== cytoskeleton associated protein, putative (Tb927.7.3550) in Trypanosoma brucei ==

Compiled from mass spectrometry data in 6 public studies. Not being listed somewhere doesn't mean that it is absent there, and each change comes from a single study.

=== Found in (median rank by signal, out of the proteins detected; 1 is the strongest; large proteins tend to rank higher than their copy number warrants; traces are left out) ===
- bloodstream form: #53 of 3900 (1 study)
- cultured cells: #150 of 3700 (4 studies, 56 to 220)

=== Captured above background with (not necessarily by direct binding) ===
- streptavidin pull-downs after APEX2 proximity labelling in Trypanosoma brucei bloodstream forms purified from infected mice; Alba4::APEX2 pull-down vs parental line without tag, late infection: 2.7× (n=3)
- streptavidin pull-downs after APEX2 proximity labelling in Trypanosoma brucei bloodstream forms purified from infected mice; Alba4::APEX2 pull-down in TbDYRK knockout vs parental line without tag, late infection: 3.6× (n=3)